Title: Sus scrofa LYZ – Lysozyme C-1

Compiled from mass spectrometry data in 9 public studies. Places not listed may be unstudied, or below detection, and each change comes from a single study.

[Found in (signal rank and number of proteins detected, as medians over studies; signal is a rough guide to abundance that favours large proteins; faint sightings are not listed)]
• articular cartilage	no. 29 of 520 (1 study)
• airway leukocytes	no. 170 of 2400 (1 study)
• peripheral blood mononuclear cells	no. 240 of 2800 (1 study)
• blood plasma	no. 580 of 1000 (1 study)
• artery	no. 840 of 2100 (1 study)
• lung	no. 1600 of 4600 (1 study)
• lung upper lobe	no. 1300 of 2900 (1 study)
• lung lower lobe	no. 1400 of 3200 (1 study)
• right atrium	no. 2400 of 5200 (1 study)
• left atrium	no. 2400 of 5200 (1 study)
• right ventricle	no. 2900 of 5000 (1 study)
• left ventricle	no. 3000 of 5000 (1 study)

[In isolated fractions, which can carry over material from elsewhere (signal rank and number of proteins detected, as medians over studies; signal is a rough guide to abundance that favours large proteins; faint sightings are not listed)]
• small intestine, extracellular matrix	no. 26 of 700 (1 study)
• stomach, decellularized extracellular matrix	no. 33 of 310 (1 study)
• small intestine, decellularized extracellular matrix	no. 42 of 320 (1 study)
• stomach, extracellular matrix	no. 100 of 560 (1 study)